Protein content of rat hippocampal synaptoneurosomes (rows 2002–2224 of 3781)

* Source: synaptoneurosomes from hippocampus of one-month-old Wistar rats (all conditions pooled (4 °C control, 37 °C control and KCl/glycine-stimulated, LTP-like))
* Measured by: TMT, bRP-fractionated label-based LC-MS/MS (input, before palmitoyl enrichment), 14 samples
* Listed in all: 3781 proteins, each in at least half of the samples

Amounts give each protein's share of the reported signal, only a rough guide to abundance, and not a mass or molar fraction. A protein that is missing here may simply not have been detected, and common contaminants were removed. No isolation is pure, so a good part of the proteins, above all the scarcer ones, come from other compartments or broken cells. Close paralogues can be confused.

gene	name	share (ppm)
Ncln	BOS complex subunit NCLN	78
Manf	Mesencephalic astrocyte-derived neurotrophic factor	78
Eif4e	Eukaryotic translation initiation factor 4E	78
Slc25a42	Mitochondrial coenzyme A transporter SLC25A42	78
Arf6	ADP-ribosylation factor 6	78
Kif3a	Kinesin-like protein	78
Agfg1	Arf-GAP domain and FG repeat-containing protein 1	78
Rpl29	Large ribosomal subunit protein eL29	77
Abl2	Non-specific protein-tyrosine kinase	77
Rraga	Ras-related GTP-binding protein A	77
Dgkg	Diacylglycerol kinase gamma	77
Gpsm1	G-protein-signaling modulator 1	77
Smap1	Small ArfGAP 1	77
Rsu1	Ras suppressor protein 1	77
P4htm	Transmembrane prolyl 4-hydroxylase	77
Wasf3	Wiskott-Aldrich syndrome protein family member	77
Pcsk2	Neuroendocrine convertase 2	77
Faim2	Protein lifeguard 2	77
Cep170	Centrosomal protein of 170 kDa	77
Sec61a1	Protein transport protein Sec61 subunit alpha isoform 1	77
Arhgap5	Rho GTPase-activating protein 5	77
Arl15	ADP-ribosylation factor-like protein 15	77
Rae1	mRNA export factor	77
Arl8b	ADP-ribosylation factor-like protein 8B	76
Grsf1	G-rich sequence factor 1	76
Eif3h	Eukaryotic translation initiation factor 3 subunit H	76
Sf3b2	Splicing factor 3b, subunit 2	76
Rtn4rl2	Reticulon-4 receptor-like 2	76
Cops7b	COP9 signalosome subunit 7B	76
Serbp1	SERPINE1 mRNA-binding protein 1	76
Lcmt1	Leucine carboxyl methyltransferase 1	76
Mical3	F-actin monooxygenase	76
Slc4a1	Band 3 anion transport protein	76
G2	RIKEN cDNA D430041D05 gene like	75
Mlycd	Malonyl-CoA decarboxylase, mitochondrial	75
Adcy2	Adenylate cyclase type 2	75
Arl6	ADP-ribosylation factor-like protein 6	75
Rtraf	RNA transcription, translation and transport factor protein	75
Vcpip1	Deubiquitinating protein VCPIP1	75
Acp6	Acid phosphatase 6, lysophosphatidic	75
Myadm	Myeloid-associated differentiation marker	75
Mtx1	Metaxin-1	75
Rab9a	Ras-related protein Rab-9A	75
Clec2l	C-type lectin domain family 2 member L	75
Eepd1	Endonuclease/exonuclease/phosphatase family domain-containing protein 1	75
Sec62	Translocation protein SEC62	75
Mt-nd5	NADH-ubiquinone oxidoreductase chain 5	75
Adk	Adenosine kinase	75
Flii	Protein flightless-1 homolog	74
Mrpl3	Large ribosomal subunit protein uL3m	74
Tmem63b	Transmembrane protein 63B	74
Ccny	Cyclin Y	74
Slc16a1	Monocarboxylate transporter 1	74
Cntfr	Ciliary neurotrophic factor receptor subunit alpha	74
Coa3	Cytochrome c oxidase assembly factor 3	74
Mrps18b	Small ribosomal subunit protein mS40	74
Tmem35a	Novel acetylcholine receptor chaperone	74
Ist1	IST1 homolog	74
Zmpste24	CAAX prenyl protease	74
Prxl2b	Prostamide/prostaglandin F synthase	73
Rps10	Small ribosomal subunit protein eS10	73
Elp1	Elongator complex protein 1	73
Ndel1	Nuclear distribution protein nudE-like 1	73
Ablim1	Actin-binding LIM protein 1	73
Pigs	GPI-anchor transamidase component PIGS	73
Ppp6r3	Protein phosphatase 6, regulatory subunit 3	73
Ttc7b	Tetratricopeptide repeat domain 7B	73
Csnk1g3/Csnk1g2	Casein kinase I isoform gamma-3	73
Naga	Alpha-N-acetylgalactosaminidase	73
Ero1a	ERO1-like protein alpha	73
Fah	Fumarylacetoacetase	73
Aplp2	Amyloid beta precursor like protein 2	72
Aspa	Aspartoacylase	72
Mcam	Cell surface glycoprotein MUC18	72
Copb1	Coatomer subunit beta	72
Pfdn5	Prefoldin subunit 5	72
Sec61b		72
Zfp318	Zinc finger protein 318	72
Rgs14	Regulator of G-protein signaling 14	72
Gba	Glucosylceramidase	72
Slc9a1	Sodium/hydrogen exchanger 1	72
Rpl15	Large ribosomal subunit protein eL15	72
Gnb4	Guanine nucleotide-binding protein subunit beta-4	72
Tbl2		71
Cdk14	Cyclin-dependent kinase 14	71
Ubfd1	Ubiquitin domain-containing protein UBFD1	71
Slc39a10	Solute carrier family 39 member 10	71
Apc	Adenomatous polyposis coli protein	71
Eif3d	Eukaryotic translation initiation factor 3 subunit D	71
Smc1a	Structural maintenance of chromosomes protein 1A	71
Grm1	Metabotropic glutamate receptor 1	71
Spr	Sepiapterin reductase	71
Gclc	Glutamate--cysteine ligase catalytic subunit	71
Ube2d2	Ubiquitin-conjugating enzyme E2 D2	71
Kcnip2	A-type potassium channel modulatory protein KCNIP2	71
Vps53	Vacuolar protein sorting-associated protein 53 homolog	71
Bcap29	B-cell receptor-associated protein	71
Timm22	Mitochondrial import inner membrane translocase subunit Tim22	70
Kras	GTPase KRas	70
Arsb	Arylsulfatase B	70
Isca1	Iron-sulfur cluster assembly 1 homolog, mitochondrial	70
Khdrbs3	KH domain-containing, RNA-binding, signal transduction-associated protein 3	70
Atp8a2	Phospholipid-transporting ATPase	70
Ipo7	Importin 7	70
Sycp1	Synaptonemal complex protein 1	70
Atg7	Ubiquitin-like modifier-activating enzyme ATG7	70
Vti1a	Vesicle transport through interaction with t-SNAREs homolog 1A	70
Igsf21	Immunoglobulin superfamily member 21	70
Gprin3		70
Rab11fip5	Rab11 family-interacting protein 5	70
Rab9b	small monomeric GTPase	69
Crabp1	Cellular retinoic acid-binding protein 1	69
Nudt3	Diphosphoinositol polyphosphate phosphohydrolase 1	69
Msn	Moesin	69
Plce1	1-phosphatidylinositol 4,5-bisphosphate phosphodiesterase epsilon-1	69
Wnk2	non-specific serine/threonine protein kinase	69
Becn1	Beclin-1	69
Phactr1	Phosphatase and actin regulator 1	69
Comt	Catechol O-methyltransferase	69
Galk1	Galactokinase	69
Eif1b	Eukaryotic translation initiation factor 1B	69
Acyp2	Acylphosphatase-2	69
Stx4	Syntaxin-4	69
Pde1a	Phosphodiesterase	69
Anxa2	Annexin A2	69
Chmp1a	Charged multivesicular body protein 1A	69
Rpl8	Large ribosomal subunit protein uL2	69
Asap2	ArfGAP with SH3 domain, ankyrin repeat and PH domain 2	69
Enpp5	Ectonucleotide pyrophosphatase/phosphodiesterase family member 5	69
Mcee	Methylmalonyl CoA epimerase	69
Epha5	Ephrin type-A receptor 5	68
Fmnl1	Formin-like 1	68
Ppp1r12b	Protein phosphatase 1 regulatory subunit	68
Lmbrd2	LMBR1 domain containing 2	68
Mrpl10	Large ribosomal subunit protein uL10m	68
Sirt5	NAD-dependent protein deacylase sirtuin-5, mitochondrial	68
Pld3	5'-3' exonuclease PLD3	68
Dlgap3	Disks large-associated protein 3	68
Txnrd2	Thioredoxin reductase 2, mitochondrial	68
Ttc9b	Tetratricopeptide repeat domain 9B	68
Pex19	Peroxisomal biogenesis factor 19	68
Ubap2l		68
Reps1	RALBP1 associated Eps domain containing 1	68
Tmcc3	Transmembrane and coiled-coil domain family 3	68
Rlbp1	Retinaldehyde-binding protein 1	68
Tmed4	Transmembrane p24 trafficking protein 4	67
Osbpl6	Oxysterol-binding protein	67
Apool	MICOS complex subunit	67
Gorasp2	Golgi reassembly-stacking protein 2	67
Grip1	Glutamate receptor-interacting protein 1	67
Stat1	Signal transducer and activator of transcription	67
Numbl	Numb-like protein	67
Ermp1	Endoplasmic reticulum metallopeptidase 1	67
Kiaa1549	KIAA1549 homolog	67
Ppm1b	Protein phosphatase 1B	67
Sgsm1	Small G protein signaling modulator 1	67
Scg3	Secretogranin-3	67
Itfg1	T-cell immunomodulatory protein	67
Tuba1b	Tubulin alpha-1B chain	67
Tm9sf4	Transmembrane 9 superfamily member 4	67
Abcb7	Iron-sulfur clusters transporter ABCB7, mitochondrial	67
Limd2	LIM domain-containing protein 2	66
Hook3		66
Stxbp3	Syntaxin binding protein 3	66
Txn2	Thioredoxin, mitochondrial	66
Use1	Vesicle transport protein USE1	66
Osbpl1a	Oxysterol-binding protein-related protein 1	66
H2afx	Histone H2A	66
Slc9a6	Sodium/hydrogen exchanger 6	66
Gnai3	Guanine nucleotide-binding protein G(i) subunit alpha-3	66
Vcam1	Vascular cell adhesion protein 1	66
Kcnip4	Kv channel-interacting protein 4	66
Nherf2	Na(+)/H(+) exchange regulatory cofactor NHE-RF2	66
Rmdn1	Regulator of microtubule dynamics protein 1	66
Fkbp3	Peptidyl-prolyl cis-trans isomerase	65
Vti1b	Vesicle transport through interaction with t-SNAREs homolog 1B	65
S1pr1	Sphingosine 1-phosphate receptor 1	65
Clcn6	Chloride channel protein	65
Dclk2	Serine/threonine-protein kinase DCLK2	65
Ndrg1	Protein NDRG1	65
Ntrk3	NT-3 growth factor receptor	65
Apod	Apolipoprotein D	65
Cnnm1	Metal transporter	65
Nckipsd	NCK interacting protein with SH3 domain	65
Pacs2	Phosphofurin acidic cluster sorting protein 2	65
Dmwd	DM1 locus, WD repeat containing	65
Snrpd3	Small nuclear ribonucleoprotein Sm D3	65
Hdhd2	Haloacid dehalogenase-like hydrolase domain-containing protein 2	65
Gk	Glycerol kinase	65
Naxe	NAD(P)H-hydrate epimerase	65
Mark4	MAP/microtubule affinity-regulating kinase 4	65
Plgrkt	Plasminogen receptor (KT)	65
Rab8a	Ras-related protein Rab-8A	64
Nae1		64
Osbpl8	Oxysterol-binding protein	64
Xkr4	XK-related protein 4	64
Ubr1	E3 ubiquitin-protein ligase	64
Kcna1	Potassium voltage-gated channel subfamily A member 1	64
Ncoa7	Nuclear receptor coactivator 7	64
Jam2		64
Srsf6	Serine/arginine-rich splicing factor 6	64
Pycr3	Pyrroline-5-carboxylate reductase 3	64
Lamtor3	Ragulator complex protein LAMTOR3	64
Kcnj10	ATP-sensitive inward rectifier potassium channel 10	64
Mal2	MAL2A	64
Fgf12/Fgf14	Fibroblast growth factor 12	63
Mpi	Mannose-6-phosphate isomerase	63
Ap3m1	AP-3 complex subunit mu-1	63
Gabrg2	Gamma-aminobutyric acid receptor subunit gamma-2	63
Mrps31	Small ribosomal subunit protein mS31	63
Kpna6	Importin subunit alpha	63
Ccsap		63
Ap1s1		63
Srpra	Signal recognition particle receptor subunit alpha	63
Ttc9	Tetratricopeptide repeat domain 9	63
Galnt2	Polypeptide N-acetylgalactosaminyltransferase	63
Xpo7	Exportin 7	62
Efnb2		62
Eef1e1		62
Grik2	Glutamate receptor ionotropic, kainate 2	62
Hnrnph2	Heterogeneous nuclear ribonucleoprotein H2	62
Mrpl50		62
Idi1	Isopentenyl-diphosphate Delta-isomerase 1	62